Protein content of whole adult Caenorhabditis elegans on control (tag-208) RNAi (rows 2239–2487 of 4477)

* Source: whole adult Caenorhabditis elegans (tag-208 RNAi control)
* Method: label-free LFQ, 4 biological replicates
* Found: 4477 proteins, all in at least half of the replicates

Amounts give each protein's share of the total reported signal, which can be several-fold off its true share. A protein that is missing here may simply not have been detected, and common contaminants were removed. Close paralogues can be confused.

puf-9 (PUF (Pumilio/FBF) domain-containing): 33 ppm; rsp-5 (Probable splicing factor, arginine/serine-rich 5): 33 ppm; CELE_F53B6.4 (Major sperm protein): 33 ppm; CELE_T04C12.11 (LITAF domain-containing protein): 33 ppm; C38C10.2 (Uncharacterized transporter slc-17.2): 33 ppm; tag-297 (ShKT domain-containing protein): 33 ppm; dao-2 (Dauer or Aging adult Overexpression): 33 ppm; CELE_F36A2.3 (Malate dehydrogenase): 33 ppm; suox-1 (SUlfite OXidase): 33 ppm; sbds-1 (Ribosome maturation protein SBDS): 33 ppm; strl-1 (Steroidogenic acute regulatory-like protein 1): 33 ppm; vha-20 (Vacuolar H ATPase): 33 ppm; morc-1 (ATPase morc-1): 33 ppm; skih-2 (SKI (Yeast SuperKIller) Helicase homolog): 33 ppm.
srp-2 (Serpin domain-containing protein): 33 ppm; dpf-3 (Dipeptidyl Peptidase Four (IV) family): 33 ppm; ehbp-1 (EH (Eps-15-homology) domain Binding Protein family): 33 ppm; pept-1 (Peptide transporter family 1): 33 ppm; CELE_Y53F4B.14 (TPX2 domain-containing protein): 33 ppm; unc-115 (Actin-binding lim zn-finger protein limatin involved in axon guidance): 33 ppm; uba-2 (SUMO-activating enzyme subunit uba-2): 32 ppm; ubc-14 (UBiquitin Conjugating enzyme): 32 ppm; rap-1 (Ras-related protein Rap-1): 32 ppm; mdf-1 (MAD (Yeast Mitosis arrest DeFicient) related): 32 ppm; klo-1 (KLOtho (Mammalian aging-associated protein) homolog): 32 ppm; sur-6 (Serine/threonine-protein phosphatase 2A regulatory subunit sur-6): 32 ppm; rha-1 (ATP-dependent RNA helicase A): 32 ppm; syp-1 (Synaptonemal complex protein SYP-1): 32 ppm.
C50D2.8 (Luc7-like protein 3): 32 ppm; CELE_F54E2.1 (CUB_2 domain-containing protein): 32 ppm; rbd-1 (RBD (RNA binding domain) protein): 32 ppm; C08B6.8 (Probable oligoribonuclease): 32 ppm; dgn-1 (DystroGlycaN): 32 ppm; mrpl-51 (Large ribosomal subunit protein mL51): 32 ppm; C43E11.9 (60S ribosome subunit biogenesis protein NIP7 homolog): 32 ppm; C16C10.8 (Uncharacterized protein C16C10.8): 32 ppm; mutd-1 (Biogenesis of lysosome-related organelles complex 1 subunit 5): 32 ppm; CELE_H34I24.2 (CUB domain-containing protein): 32 ppm; lbp-1 (Fatty acid-binding protein homolog 1): 32 ppm; smz-1 (Sperm Meiosis PDZ domain containing proteins): 32 ppm; sun-1 (Sun domain-containing protein 1): 32 ppm; CELE_Y73E7A.2 (Protein BFR2): 32 ppm.
nlp-36 (Neuropeptide-like peptide 36): 32 ppm; C48B6.2 (U3 small nucleolar ribonucleoprotein protein imp3): 32 ppm; CELE_Y39B6A.1 (Histidine-rich glycoprotein-like): 32 ppm; prmt-9 (PRotein arginine MethylTransferase): 32 ppm; CELE_Y82E9BR.18 (Nuclear export mediator factor NEMF): 32 ppm; npp-14 (Nuclear pore complex protein 14): 32 ppm; CELE_Y45F10D.7 (WD_REPEATS_REGION domain-containing protein): 32 ppm; CELE_F54F7.3 (DUF19 domain-containing protein): 32 ppm; B0024.11 (Putative pseudouridine synthase B0024.11): 32 ppm; mog-5 (Probable pre-mRNA-splicing factor ATP-dependent RNA helicase mog-5): 32 ppm; CELE_F42G10.1 (Peptidase_M13 domain-containing protein): 32 ppm; CELE_W08E3.2 (Protein CASC3): 32 ppm; tram-1 (Translocating chain-associated membrane protein): 31 ppm; smr-1 (SMN (Survival of Motor Neuron protein) Related): 31 ppm.
istr-1 (Increased Sodium Tolerance Related): 31 ppm; prmt-7 (Protein arginine N-methyltransferase 7): 31 ppm; nol-6 (Nucleolar protein 6): 31 ppm; tsg-101 (Tumor Susceptibility Gene homolog): 31 ppm; cdl-1 (Histone RNA hairpin-binding protein): 31 ppm; CELE_Y34B4A.6 (DUF19 domain-containing protein): 31 ppm; C18E9.2 (Translocation protein SEC62): 31 ppm; rsd-3 (ENTH domain-containing protein): 31 ppm; arx-6 (Probable actin-related protein 2/3 complex subunit 4): 31 ppm; C02B10.3 (EGF-like domain-containing protein C02B10.3): 31 ppm; CELE_F31D4.9 (NADH dehydrogenase [ubiquinone] 1 alpha subcomplex subunit 1): 31 ppm; C01H6.8 (Sensitive to high expression protein 9, mitochondrial): 31 ppm; Y105C5B.9 (Phytanoyl-CoA dioxygenase domain-containing protein 1 homolog): 31 ppm; cah-5 (Putative carbonic anhydrase 5): 31 ppm.
mrpl-4 (Mitochondrial Ribosomal Protein, Large): 31 ppm; egg-1 (LDL receptor repeat-containing protein egg-1): 31 ppm; klc-1 (Kinesin Light Chain): 31 ppm; fbxa-72 (F-box A protein): 31 ppm; CELE_T12D8.5 (Secreted protein): 31 ppm; R05D3.9/R05D3.10 (Uncharacterized protein R05D3.9): 31 ppm; pptr-2 (Serine/threonine protein phosphatase 2A regulatory subunit): 31 ppm; coq-8 (Atypical kinase coq-8, mitochondrial): 31 ppm; ntl-2 (NOT-Like (Yeast CCR4/NOT complex component)): 31 ppm; cwc-15 (Spliceosome-associated protein CWC15 homolog): 31 ppm; C29F7.2 (CHK kinase-like domain-containing protein): 31 ppm; clp-7 (CaLPain family): 31 ppm; eif-2bepsilon (Eukaryotic Initiation Factor): 31 ppm; coa-6 (Cytochrome Oxidase Assembly subunits): 31 ppm.
exc-4 (Chloride intracellular channel exc-4): 31 ppm; CELE_ZK1127.13 (Phage tail protein): 30 ppm; C03H5.3 (SRF-dependent transcription regulation-associated protein): 30 ppm; CELE_Y92H12A.5 (tRNA (32-2'-O)-methyltransferase regulator THADA): 30 ppm; sqv-6 (Xylosyltransferase sqv-6): 30 ppm; pps-1 (Bifunctional 3'-phosphoadenosine 5'-phosphosulfate synthase pps-1): 30 ppm; pqn-20 (Prion-like-(Q/N-rich)-domain-bearing protein): 30 ppm; ttr-5 (Transthyretin-like protein 5): 30 ppm; rfp-1 (E3 ubiquitin-protein ligase bre-1): 30 ppm; ubr-1 (E3 ubiquitin-protein ligase ubr-1): 30 ppm; sfxn-1.5 (Sideroflexin): 30 ppm; coq-6 (Ubiquinone biosynthesis monooxygenase COQ6, mitochondrial): 30 ppm; CELE_R07E3.1 (Papain family cysteine protease): 30 ppm; ajm-1 (Apical junction molecule ajm-1): 30 ppm.
CELE_K07F5.14 (NUC153 domain-containing protein): 30 ppm; CELE_D1086.6 (DUF19 domain-containing protein): 30 ppm; Y18D10A.9 (Probable cytosolic iron-sulfur protein assembly protein CIAO1 homolog): 30 ppm; B0495.5 (Uncharacterized protein B0495.5): 30 ppm; cas-2 (Adenylyl cyclase-associated protein): 30 ppm; CELE_R12C12.5 (Charged multivesicular body protein 4b): 30 ppm; icp-1 (InCenP homolog): 30 ppm; ubr-5 (UBR E3 ubiquitin ligase homolog): 30 ppm; CELE_F20D1.3 (Protein Skeletor): 30 ppm; sel-1 (S5 DRBM domain-containing protein): 30 ppm; drh-3 (Dicer Related Helicase): 30 ppm; mrg-1 (Mortality factor related protein 1): 30 ppm; C33A12.3 (UPF0462 protein C4orf33 homolog): 30 ppm; rsp-6 (Probable splicing factor, arginine/serine-rich 6): 30 ppm.
hpo-31 (CCA tRNA nucleotidyltransferase 1, mitochondrial): 30 ppm; mrpl-22 (Mitochondrial Ribosomal Protein, Large): 30 ppm; nol-16 (Nucleolar protein 16): 30 ppm; best-14 (Bestrophin homolog 14): 30 ppm; dhs-24 (DeHydrogenases, Short chain): 30 ppm; CELE_F41B4.1 (ZM domain-containing protein): 30 ppm; K12H4.3 (Ribosome biogenesis protein BRX1 homolog): 30 ppm; F25B5.6 (Putative folylpolyglutamate synthase): 30 ppm; smu-2 (Smu-2 suppressor of mec-8 and unc-52 protein): 30 ppm; CELE_H29C22.1 (NTF2-like domain-containing protein): 30 ppm; C43H6.3 (ANK_REP_REGION domain-containing protein): 29 ppm; csc-1 (Chromosome segregation and cytokinesis defective protein 1): 29 ppm; CELE_Y53C10A.6 (Uncharacterized protein): 29 ppm; C14B1.9 (Chondroitin proteoglycan 4 domain-containing protein): 29 ppm.
nuc-1 (Deoxyribonuclease-2): 29 ppm; sel-2 (Putative neurobeachin homolog): 29 ppm; CELE_F56F11.4 (AAA+ ATPase domain-containing protein): 29 ppm; pgp-6 (p-GlycoProtein related): 29 ppm; utp-20 (UTP small subunit (SSU) processome component homolog): 29 ppm; abi-1 (ABl Interactor homolog): 29 ppm; fgt-1 (Facilitated glucose transporter protein 1): 29 ppm; elpc-1 (Elongator complex protein 1): 29 ppm; C32E8.9 (Ethylmalonyl-CoA decarboxylase): 29 ppm; F54D1.6 (Uncharacterized protein F54D1.6): 29 ppm; CELE_F55F8.2 (ATP-dependent RNA helicase): 29 ppm; CELE_T22C1.1 (UBR-type domain-containing protein): 29 ppm; C18E9.5 (Conserved domain protein): 29 ppm; hum-1 (Heavy chain, Unconventional Myosin): 29 ppm.
snpn-1 (SNAPIN protein homolog): 29 ppm; cfim-1 (Cleavage Factor IM (CFIm) homolog): 29 ppm; trm-2a (TRna (tRNA) Methyltransferase homolog): 29 ppm; abhd-11.2 (ABHydrolase Domain containing homolog): 29 ppm; K05C4.2 (Protein jagunal homolog): 29 ppm; smu-1 (Smu-1 suppressor of mec-8 and unc-52 protein): 29 ppm; ccr-4 (CCR (Yeast CCR4/NOT complex component) homolog): 29 ppm; sfa-1 (SF1 protein): 29 ppm; CELE_K07A1.10 (Large ribosomal subunit protein mL64): 29 ppm; csnk-1 (Casein kinase I gamma): 29 ppm; mrpl-17 (Mitochondrial Ribosomal Protein, Large): 29 ppm; ceh-44 (Protein CASP): 29 ppm; itr-1 (Inositol 1,4,5-trisphosphate receptor itr-1): 29 ppm; set-27 (SET (Trithorax/polycomb) domain containing): 29 ppm.
CELE_T08G11.4 (Trimethylguanosine synthase): 29 ppm; mif-1 (MIF (Macrophage migration Inhibitory Factor) related): 29 ppm; thoc-5 (THO Complex (Transcription factor/nuclear export) subunit): 28 ppm; CELE_F40G9.17 (26S proteasome non-ATPase regulatory subunit 10): 28 ppm; ral-1 (RAL (Ras-related GTPase) homolog): 28 ppm; C45G9.5 (Uncharacterized protein C45G9.5): 28 ppm; lin-10 (Protein lin-10): 28 ppm; ttr-47 (TransThyretin-Related family domain): 28 ppm; CELE_R08E3.1 (EGF-like domain-containing protein): 28 ppm; ubc-15 (UBiquitin Conjugating enzyme): 28 ppm; C56A3.5 (Leucine-rich repeat-containing protein): 28 ppm; CELE_F49D11.10 (WD_REPEATS_REGION domain-containing protein): 28 ppm; T13F2.2 (Putative RNA polymerase II transcriptional coactivator): 28 ppm; CELE_T27E7.1 (Secreted protein): 28 ppm.
mrpl-39 (Mitochondrial Ribosomal Protein, Large): 28 ppm; fust-1 (FUS/TLS RNA binding protein homolog): 28 ppm; CELE_Y48A6B.7 (CMP/dCMP-type deaminase domain-containing protein): 28 ppm; CELE_F23B12.4 (ShKT domain-containing protein): 28 ppm; eif-2bdelta (Eukaryotic Initiation Factor): 28 ppm; rsd-6 (Tudor domain-containing protein): 28 ppm; CELE_F02E9.1 (Vacuolar ATPase assembly protein VMA22): 28 ppm; C53D5.5 (Gamma-glutamyltranspeptidase 1): 28 ppm; CELE_F32D8.5 (Transmembrane protein 70 homolog, mitochondrial): 28 ppm; C46A5.6 (Uncharacterized protein): 28 ppm; gldi-11 (SURF6 homolog gldi-11): 28 ppm; K02C4.3 (Probable ubiquitin carboxyl-terminal hydrolase K02C4.3): 28 ppm; lsm-4 (Probable U6 snRNA-associated Sm-like protein LSm4): 28 ppm; pqn-24 (Prion-like-(Q/N-rich)-domain-bearing protein): 28 ppm.
yap-1 (Yes-associated protein homolog 1): 28 ppm; uso-1 (USO1 (Yeast transport protein) homolog): 28 ppm; C16C10.4 (Probable histone deacetylase complex subunit SAP18): 28 ppm; spcs-1 (Signal peptidase complex subunit 1): 28 ppm; tag-131 (Neuferricin homolog): 28 ppm; CELE_Y67D2.7 (Early ELOngation arrest): 28 ppm; cisd-3.1 (CDGSH Iron Sulfur Domain protein homolog): 28 ppm; CELE_F54C9.9 (Protein KRI1 homolog): 28 ppm; CELE_T01H8.2 (Serine racemase): 28 ppm; scc-3 (Cohesin subunit scc-3): 28 ppm; pph-4.1 (Serine/threonine-protein phosphatase 4 catalytic subunit 1): 28 ppm; rfc-3 (RFC (DNA replication factor) family): 28 ppm; CELE_Y54H5A.2 (Protein HGH1 homolog): 28 ppm; F58H1.3 (Enolase-phosphatase E1): 28 ppm.
CELE_Y69H2.7 (ATP-dependent DNA helicase): 28 ppm; grsp-4 (Glycine Rich Secreted Protein): 28 ppm; CELE_Y73C8B.3 (AB hydrolase-1 domain-containing protein): 28 ppm; rpc-2 (DNA-directed RNA polymerase subunit beta): 28 ppm; CELE_F13D12.5 (Transmembrane protein): 28 ppm; mrpl-13 (Mitochondrial Ribosomal Protein, Large): 27 ppm; dnj-1 (DnaJ homolog subfamily B member 1): 27 ppm; C44B7.7 (gamma-glutamylcyclotransferase): 27 ppm; CELE_D2005.4 (TPR_REGION domain-containing protein): 27 ppm; F52C9.3 (Uncharacterized protein F52C9.3): 27 ppm; F26A3.7 (Uncharacterized protein F26A3.7): 27 ppm; T19C3.3 (Uncharacterized protein T19C3.3): 27 ppm; F44E2.6 (Probable methionine-R-sulfoxide reductase B): 27 ppm; npp-19 (Nucleoporin NUP35): 27 ppm.
aqp-2 (AQuaPorin or aquaglyceroporin related): 27 ppm; Y47D3A.21 (Density-regulated protein homolog): 27 ppm; pro-1 (Pre-rRNA-processing protein pro-1): 27 ppm; CELE_F40A3.2 (EGF-like domain-containing protein): 27 ppm; CELE_F17H10.2 (Transmembrane protein): 27 ppm; cka-1 (Choline Kinase A): 27 ppm; CELE_M05D6.5 (HIG1 domain-containing protein): 27 ppm; cpf-1 (Cleavage and Polyadenylation Factor): 27 ppm; rfc-2 (RFC (DNA replication factor) family): 27 ppm; CELE_F55F10.1 (Midasin): 27 ppm; CELE_Y71F9AL.12 (Increased recombination centers protein 6): 27 ppm; snb-2 (SyNaptoBrevin related): 27 ppm; CELE_F56A11.5 (MOSC domain-containing protein): 27 ppm; vps-2 (Related to yeast Vacuolar Protein Sorting factor): 27 ppm.
C49H3.3 (UPF0642 protein YBL028C): 27 ppm; homt-1 (Alpha N-terminal protein methyltransferase 1): 27 ppm; crld-1 (Protein disulfide isomerase crld-1): 27 ppm; lron-9 (ELRR (Extracellular Leucine-Rich Repeat) ONly): 27 ppm; CELE_Y95D11A.1 (Large ribosomal subunit protein mL52): 27 ppm; ero-1 (Endoplasmic reticulum oxidoreductin-1): 27 ppm; air-1 (Aurora/Ipl1 Related kinase): 27 ppm; CELE_Y71H2B.2 (Phosphorylated adapter RNA export protein): 27 ppm; B0361.3 (Uncharacterized protein B0361.3): 27 ppm; wip-1 (Wiskott-Aldrich syndrome protein (WASP)-Interacting Protein and gene assignment): 27 ppm; dph-3 (Diphthamide biosynthesis protein 3): 27 ppm; acs-17 (Fatty Acid CoA Synthetase family): 27 ppm; mrps-6 (Mitochondrial Ribosomal Protein, Small): 27 ppm; C52B9.4 (GOST seven transmembrane domain-containing protein): 27 ppm.
rfc-4 (Replication factor C subunit 4): 27 ppm; tag-72 (mRNA cap guanine-N(7) methyltransferase): 27 ppm; C39E9.8 (DUF19 domain-containing protein): 27 ppm; cpx-1 (Putative complexin-1): 27 ppm; fat-3 (Delta(6)-fatty-acid desaturase fat-3): 27 ppm; alh-11 (ALdehyde deHydrogenase): 27 ppm; chil-10 (CHItinase-Like): 27 ppm; egl-21 (Carboxypeptidase E): 27 ppm; coq-3 (Ubiquinone biosynthesis O-methyltransferase, mitochondrial): 27 ppm; emg-1 (Ribosomal RNA small subunit methyltransferase nep-1): 27 ppm; C49F5.7 (Acyl carrier protein): 26 ppm.